Title: TG 18:1_18:2_20:1

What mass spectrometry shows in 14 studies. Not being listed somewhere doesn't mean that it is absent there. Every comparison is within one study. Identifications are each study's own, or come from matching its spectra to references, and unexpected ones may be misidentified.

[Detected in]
• blood plasma (Mus musculus) — 2 studies
• blood plasma (Homo sapiens) — 1 study
• bone (Homo sapiens) — 1 study
• MIA PaCa-2 cells (Homo sapiens) — 1 study
• Hep3B cells (Homo sapiens) — 1 study
• retina (Mus musculus) — 1 study
• ear skin (Mus musculus) — 1 study
• blood serum (Mus musculus) — 1 study
• blood serum (Mus musculus with Toxoplasma gondii) — 1 study
• inguinal adipose tissue (Mus musculus) — 1 study
• perigonadal adipose tissue (Mus musculus) — 1 study
• heart (Mus musculus) — 1 study
• liver (Mus musculus) — 1 study
• liver tumor (Mus musculus) — 1 study

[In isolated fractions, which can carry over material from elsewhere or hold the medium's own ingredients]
• heart, mitochondria (Mus musculus) — 1 study
• skeletal muscle, mitochondria (Mus musculus) — 1 study
• blood plasma, lipoprotein fractions (Mus musculus) — 1 study

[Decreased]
• ear skin of mice at 10 weeks of age | Spade vs wild type at 10 weeks | 5.1× (n=3)